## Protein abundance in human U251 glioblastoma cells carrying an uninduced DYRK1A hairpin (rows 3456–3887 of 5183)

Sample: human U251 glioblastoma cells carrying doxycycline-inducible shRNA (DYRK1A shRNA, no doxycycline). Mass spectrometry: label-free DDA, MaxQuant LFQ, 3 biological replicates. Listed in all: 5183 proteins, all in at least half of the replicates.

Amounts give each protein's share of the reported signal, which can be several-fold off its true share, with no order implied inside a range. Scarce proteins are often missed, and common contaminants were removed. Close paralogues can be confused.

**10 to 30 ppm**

| Gene | Protein |
| --- | --- |
| AAMP | Angio-associated migratory cell protein |
| ABCB7 | Iron-sulfur clusters transporter ABCB7, mitochondrial |
| ABCB8 | Mitochondrial potassium channel ATP-binding subunit |
| ABCD1 | ATP-binding cassette sub-family D member 1 |
| ABHD16A | Phosphatidylserine lipase ABHD16A |
| ABLIM1 | Actin-binding LIM protein 1 |
| ABRAXAS2 | BRISC complex subunit Abraxas 2 |
| ACAD8 | Isobutyryl-CoA dehydrogenase, mitochondrial |
| ACBD6 | Acyl-CoA-binding domain-containing protein 6 |
| ACOT2/ACOT1 | Acyl-coenzyme A thioesterase 2, mitochondrial |
| ACOT8 | Acyl-coenzyme A thioesterase 8 |
| ACP6 | Lysophosphatidic acid phosphatase type 6 |
| ACSS2 | Acetyl-coenzyme A synthetase, cytoplasmic |
| ACTR1B | Beta-centractin |
| ACYP1 | Acylphosphatase-1 |
| ADGRG1 | Adhesion G-protein coupled receptor G1 |
| ADO | 2-aminoethanethiol dioxygenase |
| AGA | N(4)-(beta-N-acetylglucosaminyl)-L-asparaginase |
| AGAP3 | Arf-GAP with GTPase, ANK repeat and PH domain-containing protein 3 |
| AGPAT1 | 1-acyl-sn-glycerol-3-phosphate acyltransferase alpha |
| AGPAT4 | 1-acyl-sn-glycerol-3-phosphate acyltransferase delta |
| AKAP1 | A-kinase anchor protein 1, mitochondrial |
| AKT1S1 | Proline-rich AKT1 substrate 1 |
| AKT2 | RAC-beta serine/threonine-protein kinase |
| ALDH4A1 | Delta-1-pyrroline-5-carboxylate dehydrogenase, mitochondrial |
| ALG12 | Dol-P-Man:Man(7)GlcNAc(2)-PP-Dol alpha-1,6-mannosyltransferase |
| ANKMY2 | Ankyrin repeat and MYND domain-containing protein 2 |
| APOBEC3C | DNA dC->dU-editing enzyme APOBEC-3C |
| ARAP1 | Arf-GAP with Rho-GAP domain, ANK repeat and PH domain-containing protein 1 |
| ARFIP2 | Arfaptin-2 |
| ARHGEF7 | Rho guanine nucleotide exchange factor 7 |
| ARIH2 | E3 ubiquitin-protein ligase ARIH2 |
| ARL8B | ADP-ribosylation factor-like protein 8B |
| ARSB | Arylsulfatase B |
| ASCC1 | Activating signal cointegrator 1 complex subunit 1 |
| ASCC2 | Activating signal cointegrator 1 complex subunit 2 |
| ASF1A | Histone chaperone ASF1A |
| ATG4B | Cysteine protease ATG4B |
| ATL1 | Atlastin-1 |
| ATM | Serine-protein kinase ATM |
| ATPAF2 | ATP synthase mitochondrial F1 complex assembly factor 2 |
| AVL9 | Late secretory pathway protein AVL9 homolog |
| B3GLCT | Beta-1,3-glucosyltransferase |
| BCKDHB | 2-oxoisovalerate dehydrogenase subunit beta, mitochondrial |
| BCL10 | B-cell lymphoma/leukemia 10 |
| BDH1 | D-beta-hydroxybutyrate dehydrogenase, mitochondrial |
| BLOC1S5 | Biogenesis of lysosome-related organelles complex 1 subunit 5 |
| C12orf57 | Protein C10 |
| CALCOCO2 | Calcium-binding and coiled-coil domain-containing protein 2 |
| CAMSAP2 | Calmodulin-regulated spectrin-associated protein 2 |
| CANT1 | Soluble calcium-activated nucleotidase 1 |
| CARMIL1 | F-actin-uncapping protein LRRC16A |
| CASP2 | Caspase-2 |
| CASP6 | Caspase-6 |
| CCDC86 | Coiled-coil domain-containing protein 86 |
| CCDC9B | Coiled-coil domain-containing protein 9B |
| CCNB1 | G2/mitotic-specific cyclin-B1 |
| CCNDBP1 | Cyclin-D1-binding protein 1 |
| CD47 | Leukocyte surface antigen CD47 |
| CD82 | CD82 antigen |
| CDC16 | Cell division cycle protein 16 homolog |
| CDC23 | Cell division cycle protein 23 homolog |
| CDC34 | Ubiquitin-conjugating enzyme E2 R1 |
| CENPB | Major centromere autoantigen B |
| CEP43 | Centrosomal protein 43 |
| CGNL1 | Cingulin-like protein 1 |
| CHAMP1 | Chromosome alignment-maintaining phosphoprotein 1 |
| CHD1 | Chromodomain-helicase-DNA-binding protein 1 |
| CHLSN | Protein cholesin |
| CHM | Rab proteins geranylgeranyltransferase component A 1 |
| CHMP1A | Charged multivesicular body protein 1a |
| CHMP3 | Charged multivesicular body protein 3 |
| CHMP7 | Charged multivesicular body protein 7 |
| CHST3 | Carbohydrate sulfotransferase 3 |
| CNOT11 | CCR4-NOT transcription complex subunit 11 |
| CNOT2 | CCR4-NOT transcription complex subunit 2 |
| CNOT3 | CCR4-NOT transcription complex subunit 3 |
| COA4 | Cytochrome c oxidase assembly factor 4 homolog, mitochondrial |
| COA6 | Cytochrome c oxidase assembly factor 6 homolog |
| COG1 | Conserved oligomeric Golgi complex subunit 1 |
| COG3 | Conserved oligomeric Golgi complex subunit 3 |
| COG4 | Conserved oligomeric Golgi complex subunit 4 |
| COL18A1 | Collagen alpha-1(XVIII) chain |
| COMMD10 | COMM domain-containing protein 10 |
| COMMD3-BMI1 | Polycomb complex protein BMI-1 |
| COMMD4 | COMM domain-containing protein 4 |
| COMMD6 | COMM domain-containing protein 6 |
| COMMD8 | COMM domain-containing protein 8 |
| CROT | Peroxisomal carnitine O-octanoyltransferase |
| CRYL1 | Lambda-crystallin homolog |
| CTCF | Transcriptional repressor CTCF |
| CWC15 | Spliceosome-associated protein CWC15 homolog |
| CYBC1 | Cytochrome b-245 chaperone 1 |
| DBR1 | Lariat debranching enzyme |
| DBT | Lipoamide acyltransferase component of branched-chain alpha-keto acid dehydrogenase complex, mitochondrial |
| DCTD | Deoxycytidylate deaminase |
| DDAH2 | Putative hydrolase DDAH2 |
| DDX19B | ATP-dependent RNA helicase DDX19B |
| DDX3Y | ATP-dependent RNA helicase DDX3Y |
| DHRS1 | Dehydrogenase/reductase SDR family member 1 |
| DHRS11 | Dehydrogenase/reductase SDR family member 11 |
| DHRS4/DHRS4L2 | Dehydrogenase/reductase SDR family member 4 |
| DHX57 | Putative ATP-dependent RNA helicase DHX57 |
| DHX8 | ATP-dependent RNA helicase DHX8 |
| DKK1 | Dickkopf-related protein 1 |
| DLG5 | Disks large homolog 5 |
| DNAAF10 | Dynein axonemal assembly factor 10 |
| DNAJB2 | DnaJ homolog subfamily B member 2 |
| DNPH1 | 5-hydroxymethyl-dUMP N-hydrolase |
| DOCK10 | Dedicator of cytokinesis protein 10 |
| DOCK5 | Dedicator of cytokinesis protein 5 |
| DOP1B | Protein DOP1B |
| DPH5 | Diphthine methyl ester synthase |
| DUSP12 | Dual specificity protein phosphatase 12 |
| DVL3 | Segment polarity protein dishevelled homolog DVL-3 |
| DYNLT1 | Dynein light chain Tctex-type 1 |
| EED | Polycomb protein EED |
| EFR3A | Protein EFR3 homolog A |
| EIF1AD | Probable RNA-binding protein EIF1AD |
| ELMOD2 | ELMO domain-containing protein 2 |
| EMC4 | ER membrane protein complex subunit 4 |
| EMG1 | Ribosomal RNA small subunit methyltransferase NEP1 |
| EMSY | BRCA2-interacting transcriptional repressor EMSY |
| ENPP4 | Bis(5'-adenosyl)-triphosphatase ENPP4 |
| ENY2 | Transcription and mRNA export factor ENY2 |
| EPB41 | Protein 4.1 |
| ERI1 | 3'-5' exoribonuclease 1 |
| F8A1 | 40-kDa huntingtin-associated protein |
| FADD | FAS-associated death domain protein |
| FADS1 | Acyl-CoA (8-3)-desaturase |
| FAM177A1 | Protein FAM177A1 |
| FAM210A | Protein FAM210A |
| FAR1 | Fatty acyl-CoA reductase 1 |
| FAS | Tumor necrosis factor receptor superfamily member 6 |
| FASTKD2 | FAST kinase domain-containing protein 2, mitochondrial |
| FHL3 | Four and a half LIM domains protein 3 |
| FILIP1L | Filamin A-interacting protein 1-like |
| FIP1L1 |  |
| FLCN | Folliculin |
| FN3K | Fructosamine-3-kinase |
| FNBP1L | Formin-binding protein 1-like |
| FTL | Ferritin light chain |
| GADD45GIP1 | Large ribosomal subunit protein mL64 |
| GATAD2A | Transcriptional repressor p66-alpha |
| GCC1 | GRIP and coiled-coil domain-containing protein 1 |
| GCC2 | GRIP and coiled-coil domain-containing protein 2 |
| GCFC2 | Intron Large complex component GCFC2 |
| GCSH | Glycine cleavage system H protein, mitochondrial |
| GDAP2 | Ganglioside-induced differentiation-associated protein 2 |
| GGCX | Vitamin K-dependent gamma-carboxylase |
| GIT2 | ARF GTPase-activating protein GIT2 |
| GLIPR1 | Glioma pathogenesis-related protein 1 |
| GLTP | Glycolipid transfer protein |
| GLYR1 | Cytokine-like nuclear factor N-PAC |
| GNB1L | Guanine nucleotide-binding protein subunit beta-like protein 1 |
| GNB4 | Guanine nucleotide-binding protein subunit beta-4 |
| GNG10/DNAJC25 | Guanine nucleotide-binding protein G(I)/G(S)/G(O) subunit gamma-10 |
| GNG2 | Guanine nucleotide-binding protein G(I)/G(S)/G(O) subunit gamma-2 |
| GNPDA2 | Glucosamine-6-phosphate deaminase 2 |
| GNPNAT1 | Glucosamine 6-phosphate N-acetyltransferase |
| GPKOW | G-patch domain and KOW motifs-containing protein |
| GPR107 | Protein GPR107 |
| GRK2 | Beta-adrenergic receptor kinase 1 |
| GSTZ1 | Maleylacetoacetate isomerase |
| GTF3C3 | General transcription factor 3C polypeptide 3 |
| GTPBP10 | GTP-binding protein 10 |
| H1-0 | Histone H1.0 |
| HABP4 | Intracellular hyaluronan-binding protein 4 |
| HAUS6 | HAUS augmin-like complex subunit 6 |
| HAX1 | HCLS1-associated protein X-1 |
| HDGFL3 | Hepatoma-derived growth factor-related protein 3 |
| HDHD2 | Haloacid dehalogenase-like hydrolase domain-containing protein 2 |
| HEATR5B | HEAT repeat-containing protein 5B |
| HEATR6 | HEAT repeat-containing protein 6 |
| HERC1 | Probable E3 ubiquitin-protein ligase HERC1 |
| HIKESHI | Protein Hikeshi |
| HLA-E | HLA class I histocompatibility antigen, alpha chain E |
| HPF1 | Histone PARylation factor 1 |
| HS2ST1 | Heparan sulfate 2-O-sulfotransferase 1 |
| ICMT | Protein-S-isoprenylcysteine O-methyltransferase |
| IFIT3 | Interferon-induced protein with tetratricopeptide repeats 3 |
| IFT27 | Intraflagellar transport protein 27 homolog |
| IGF1R | Insulin-like growth factor 1 receptor |
| INPP5K | Inositol polyphosphate 5-phosphatase K |
| ISY1 | Pre-mRNA-splicing factor ISY1 homolog |
| ITGA4 | Integrin alpha-4 |
| ITGA7 | Integrin alpha-7 |
| IWS1 | Protein IWS1 homolog |
| JAGN1 | Protein jagunal homolog 1 |
| KGD4 | Alpha-ketoglutarate dehydrogenase component 4 |
| KIAA0319L | Dyslexia-associated protein KIAA0319-like protein |
| KIDINS220 | Kinase D-interacting substrate of 220 kDa |
| KIF14 | Kinesin-like protein KIF14 |
| KIF3B | Kinesin-like protein KIF3B |
| KLC3 | Kinesin light chain 3 |
| KMT2C | Histone-lysine N-methyltransferase 2C |
| LAMTOR1 | Ragulator complex protein LAMTOR1 |
| LCLAT1 | Lysocardiolipin acyltransferase 1 |
| LCMT1 | Leucine carboxyl methyltransferase 1 |
| LEMD3 | Inner nuclear membrane protein Man1 |
| LGALS8 | Galectin-8 |
| LIMD1 | LIM domain-containing protein 1 |
| LIMK1 | LIM domain kinase 1 |
| LRWD1 | Leucine-rich repeat and WD repeat-containing protein 1 |
| LTV1 | Protein LTV1 homolog |
| LYN | Tyrosine-protein kinase Lyn |
| MAIP1 | m-AAA protease-interacting protein 1, mitochondrial |
| MANBA | Beta-mannosidase |
| MED1 | Mediator of RNA polymerase II transcription subunit 1 |
| MED14 | Mediator of RNA polymerase II transcription subunit 14 |
| MED15 | Mediator of RNA polymerase II transcription subunit 15 |
| METTL16 | RNA N(6)-adenosine-methyltransferase METTL16 |
| MICU1 | Calcium uptake protein 1, mitochondrial |
| MICU2 | Calcium uptake protein 2, mitochondrial |
| MIOS | GATOR2 complex protein MIOS |
| MIPEP | Mitochondrial intermediate peptidase |
| MMGT1 | ER membrane protein complex subunit 5 |
| MOCS2 | Molybdopterin synthase catalytic subunit |
| MPDU1 | Mannose-P-dolichol utilization defect 1 protein |
| MPP1 | 55 kDa erythrocyte membrane protein |
| MRFAP1 | MORF4 family-associated protein 1 |
| MRPL1 | Large ribosomal subunit protein uL1m |
| MRPL15 | Large ribosomal subunit protein uL15m |
| MRPL16 | Large ribosomal subunit protein uL16m |
| MRPL18 | Large ribosomal subunit protein uL18m |
| MRPL2 | Large ribosomal subunit protein uL2m |
| MRPL22 | Large ribosomal subunit protein uL22m |
| MRPL24 | Large ribosomal subunit protein uL24m |
| MRPS11 | Small ribosomal subunit protein uS11m |
| MRPS14 | Small ribosomal subunit protein uS14m |
| MSTO1 | Protein misato homolog 1 |
| MVB12A | Multivesicular body subunit 12A |
| MYO5A | Unconventional myosin-Va |
| NACC1 | Nucleus accumbens-associated protein 1 |
| NADK2 | NAD kinase 2, mitochondrial |
| NCBP2 | Nuclear cap-binding protein subunit 2 |
| NCBP3 | Nuclear cap-binding protein subunit 3 |
| NCS1 | Neuronal calcium sensor 1 |
| NDC1 | Nucleoporin NDC1 |
| NDUFAF1 | Complex I intermediate-associated protein 30, mitochondrial |
| NDUFAF2 | NADH dehydrogenase [ubiquinone] 1 alpha subcomplex assembly factor 2 |
| NDUFAF3 | NADH dehydrogenase [ubiquinone] 1 alpha subcomplex assembly factor 3 |
| NDUFB8 | NADH dehydrogenase [ubiquinone] 1 beta subcomplex subunit 8, mitochondrial |
| NDUFS7 | NADH dehydrogenase [ubiquinone] iron-sulfur protein 7, mitochondrial |
| NELFA | Negative elongation factor A |
| NFIB | Nuclear factor 1 B-type |
| NIFK | MKI67 FHA domain-interacting nucleolar phosphoprotein |
| NIPBL | Nipped-B-like protein |
| NME3 | Nucleoside diphosphate kinase 3 |
| NME7 | Nucleoside diphosphate kinase homolog 7 |
| NOB1 | RNA-binding protein NOB1 |
| NOL6 | Nucleolar protein 6 |
| NR2F1 | COUP transcription factor 1 |
| NR3C1 | Glucocorticoid receptor |
| NRBP2 | Nuclear receptor-binding protein 2 |
| NSD2 | Histone-lysine N-methyltransferase NSD2 |
| NSMAF | Protein FAN |
| NT5DC2 | 5'-nucleotidase domain-containing protein 2 |
| NUBP1 | Cytosolic Fe-S cluster assembly factor NUBP1 |
| NUDT16 | U8 snoRNA-decapping enzyme |
| NUDT19 | Acyl-coenzyme A diphosphatase NUDT19 |
| NUSAP1 | Nucleolar and spindle-associated protein 1 |
| ODR4 | Protein odr-4 homolog |
| OGFOD3 | 2-oxoglutarate and iron-dependent oxygenase domain-containing protein 3 |
| OPTN | Optineurin |
| OS9 | Protein OS-9 |
| OTULIN | Ubiquitin thioesterase otulin |
| OXA1L | Mitochondrial inner membrane protein OXA1L |
| P3H4 | Endoplasmic reticulum protein SC65 |
| P4HTM | Transmembrane prolyl 4-hydroxylase |
| PCDHGC3 | Protocadherin gamma-C3 |
| PDF | Peptide deformylase, mitochondrial |
| PDPK1/PDPK2P | 3-phosphoinositide-dependent protein kinase 1 |
| PEX11B | Peroxisomal membrane protein 11B |
| PHAX | Phosphorylated adapter RNA export protein |
| PHF3 | PHD finger protein 3 |
| PHF6 | PHD finger protein 6 |
| PHKG2 | Phosphorylase b kinase gamma catalytic chain, liver/testis isoform |
| PI4KB | Phosphatidylinositol 4-kinase beta |
| PIGG | GPI ethanolamine phosphate transferase 2, catalytic subunit |
| PITPNM1 | Membrane-associated phosphatidylinositol transfer protein 1 |
| PLEKHA2 | Pleckstrin homology domain-containing family A member 2 |
| PLPP1 | Phospholipid phosphatase 1 |
| PMM1 | Phosphomannomutase 1 |
| POGZ | Pogo transposable element with ZNF domain |
| POLR2G | DNA-directed RNA polymerase II subunit RPB7 |
| POLR2I | DNA-directed RNA polymerase II subunit RPB9 |
| POLR2J/POLR2J3/POLR2J2 | DNA-directed RNA polymerase II subunit RPB11-a |
| POLR2L | DNA-directed RNA polymerases I, II, and III subunit RPABC5 |
| POLR2M | DNA-directed RNA polymerase II subunit GRINL1A, isoforms 4/5 |
| POLRMT | DNA-directed RNA polymerase, mitochondrial |
| POM121C | Nuclear envelope pore membrane protein POM 121C |
| POTEE/POTEF | POTE ankyrin domain family member E |
| POU3F2 | POU domain, class 3, transcription factor 2 |
| PPIC | Peptidyl-prolyl cis-trans isomerase C |
| PPP1R13L | RelA-associated inhibitor |
| PPP1R14B | Protein phosphatase 1 regulatory subunit 14B |
| PPP2R5C | Serine/threonine-protein phosphatase 2A 56 kDa regulatory subunit gamma isoform |
| PPP2R5E | Serine/threonine-protein phosphatase 2A 56 kDa regulatory subunit epsilon isoform |
| PPP3CA | Protein phosphatase 3 catalytic subunit alpha |
| PPP6R2 | Serine/threonine-protein phosphatase 6 regulatory subunit 2 |
| PREPL | Prolyl endopeptidase-like |
| PRIM1 | DNA primase small subunit |
| PRIM2 | DNA primase large subunit |
| PRKCI | Protein kinase C iota type |
| PRKD1 | Serine/threonine-protein kinase D1 |
| PRR14L | Protein PRR14L |
| PSMB10 | Proteasome subunit beta type-10 |
| PSMG3 | Proteasome assembly chaperone 3 |
| PTPRF | Receptor-type tyrosine-protein phosphatase F |
| PTPRG | Receptor-type tyrosine-protein phosphatase gamma |
| PTPRJ | Receptor-type tyrosine-protein phosphatase eta |
| PUS1 | Pseudouridylate synthase 1 homolog |
| PYROXD2 | Pyridine nucleotide-disulfide oxidoreductase domain-containing protein 2 |
| QSOX2 | Sulfhydryl oxidase 2 |
| R3HDM1 | R3H domain-containing protein 1 |
| RAB22A | Ras-related protein Rab-22A |
| RAB4B | Ras-related protein Rab-4B |
| RAB8B | Ras-related protein Rab-8B |
| RABAC1 | Prenylated Rab acceptor protein 1 |
| RAP2B | Ras-related protein Rap-2b |
| RB1CC1 | RB1-inducible coiled-coil protein 1 |
| RBBP5 | Retinoblastoma-binding protein 5 |
| RBM24 | RNA-binding protein 24 |
| RCC1L | RCC1-like G exchanging factor-like protein |
| REPIN1 | DNA-binding protein REPIN1 |
| RHOC | Rho-related GTP-binding protein RhoC |
| RHPN2 | Rhophilin-2 |
| RIMOC1 | RAB7A-interacting MON1-CCZ1 complex subunit 1 |
| RP2 | Protein XRP2 |
| RPF2 | Ribosome production factor 2 homolog |
| RPRD1A | Regulation of nuclear pre-mRNA domain-containing protein 1A |
| RPRD2 | Regulation of nuclear pre-mRNA domain-containing protein 2 |
| RPS27L | Ribosomal protein eS27-like |
| RRS1 | Ribosome biogenesis regulatory protein homolog |
| RUFY2 | RUN and FYVE domain-containing protein 2 |
| RWDD1 | RWD domain-containing protein 1 |
| SAMD4B | Protein Smaug homolog 2 |
| SAP30BP | SAP30-binding protein |
| SCYL2 | SCY1-like protein 2 |
| SDHC | Succinate dehydrogenase cytochrome b560 subunit, mitochondrial |
| SETD3 | Actin-histidine N-methyltransferase |
| SETD7 | Histone-lysine N-methyltransferase SETD7 |
| SGPL1 | Sphingosine-1-phosphate lyase 1 |
| SHOC2 | Leucine-rich repeat protein SHOC-2 |
| SIL1 | Nucleotide exchange factor SIL1 |
| SIPA1L1 | Signal-induced proliferation-associated 1-like protein 1 |
| SLAIN2 | SLAIN motif-containing protein 2 |
| SLC16A2 | Monocarboxylate transporter 8 |
| SLC25A25 | Mitochondrial adenyl nucleotide antiporter SLC25A25 |
| SLC35E1 | Solute carrier family 35 member E1 |
| SLC38A3 | Sodium-coupled neutral amino acid transporter 3 |
| SLC39A14 | Metal cation symporter ZIP14 |
| SMAD4 | Mothers against decapentaplegic homolog 4 |
| SMARCA2 | SWI/SNF-related matrix-associated actin-dependent regulator of chromatin subfamily A member 2 |
| SMC5 | Structural maintenance of chromosomes protein 5 |
| SMC6 | Structural maintenance of chromosomes protein 6 |
| SMIM11 | Small integral membrane protein 11 |
| SMPD4 | Sphingomyelin phosphodiesterase 4 |
| SNX15 | Sorting nexin-15 |
| SOAT1 | Sterol O-acyltransferase 1 |
| SORBS2 | Sorbin and SH3 domain-containing protein 2 |
| SOX9 | Transcription factor SOX-9 |
| SPG11 | Spatacsin |
| SPIN1 | Spindlin-1 |
| SPTBN2 | Spectrin beta chain, non-erythrocytic 2 |
| SRBD1 | S1 RNA-binding domain-containing protein 1 |
| SSH3 | Protein phosphatase Slingshot homolog 3 |
| STBD1 | Starch-binding domain-containing protein 1 |
| STK24 | Serine/threonine-protein kinase 24 |
| STK38 | Serine/threonine-protein kinase 38 |
| STX3 | Syntaxin-3 |
| TAF7 | Transcription initiation factor TFIID subunit 7 |
| TANGO6 | Transport and Golgi organization protein 6 homolog |
| TAX1BP3 | Tax1-binding protein 3 |
| TFB1M | Dimethyladenosine transferase 1, mitochondrial |
| THG1L | Probable tRNA(His) guanylyltransferase |
| TIGAR | Fructose-2,6-bisphosphatase TIGAR |
| TIMM23/TIMM23B | Mitochondrial import inner membrane translocase subunit Tim23 |
| TIMP2 | Metalloproteinase inhibitor 2 |
| TMED3 | Transmembrane emp24 domain-containing protein 3 |
| TMEM106B | Transmembrane protein 106B |
| TMEM63B | Mechanosensitive cation channel TMEM63B |
| TMEM65 | Transmembrane protein 65 |
| TMF1 | TATA element modulatory factor |
| TMT1A | Thiol S-methyltransferase TMT1A |
| TNFAIP2 | Tumor necrosis factor alpha-induced protein 2 |
| TOX4 | TOX high mobility group box family member 4 |
| TP53RK | EKC/KEOPS complex subunit TP53RK |
| TPD52L1 | Tumor protein D53 |
| TRPS1 | Zinc finger transcription factor Trps1 |
| TTC4 | Tetratricopeptide repeat protein 4 |
| TXN2 | Thioredoxin, mitochondrial |
| TXNL4A | Thioredoxin-like protein 4A |
| UBAP2 | Ubiquitin-associated protein 2 |
| UBE2G1 | Ubiquitin-conjugating enzyme E2 G1 |
| UBE2G2 | Ubiquitin-conjugating enzyme E2 G2 |
| UBE2T | Ubiquitin-conjugating enzyme E2 T |
| UBL4A | Ubiquitin-like protein 4A |
| UBL7 | Ubiquitin-like protein 7 |
| UCK2 | Uridine-cytidine kinase 2 |
| UFSP2 | Ufm1-specific protease 2 |
| UNC119B | Protein unc-119 homolog B |
| UPF3B | Regulator of nonsense transcripts 3B |
| URB1 | Nucleolar pre-ribosomal-associated protein 1 |
| USP11 | Ubiquitin carboxyl-terminal hydrolase 11 |
| UTP14A | U3 small nucleolar RNA-associated protein 14 homolog A |
| UTP18 | U3 small nucleolar RNA-associated protein 18 homolog |
| UTP6 | U3 small nucleolar RNA-associated protein 6 homolog |
| VIPAS39 | Spermatogenesis-defective protein 39 homolog |
| VPS13D | Intermembrane lipid transfer protein VPS13D |
| VPS25 | Vacuolar protein-sorting-associated protein 25 |
| VPS26C | Vacuolar protein sorting-associated protein 26C |
| VPS33B | Vacuolar protein sorting-associated protein 33B |
| VPS37B | Vacuolar protein sorting-associated protein 37B |
| WASL | Actin nucleation-promoting factor WASL |
| WDR41 | WD repeat-containing protein 41 |
| WDR75 | WD repeat-containing protein 75 |
| WIPF2 | WAS/WASL-interacting protein family member 2 |
| WIPI2 | WD repeat domain phosphoinositide-interacting protein 2 |
| WLS | Protein wntless homolog |
| YARS2 | Tyrosine--tRNA ligase, mitochondrial |
| YIF1B | Protein YIF1B |
| YIPF3 | Protein YIPF3 |
| YIPF5 | Protein YIPF5 |
| YTHDF1 | YTH domain-containing family protein 1 |
| ZBTB20 | Zinc finger and BTB domain-containing protein 20 |
| ZC3H11A | Zinc finger CCCH domain-containing protein 11A |
| ZC3H7A | Zinc finger CCCH domain-containing protein 7A |
| ZDHHC5 | Palmitoyltransferase ZDHHC5 |
| ZMYND8 | MYND-type zinc finger-containing chromatin reader ZMYND8 |
| ZWILCH | Protein zwilch homolog |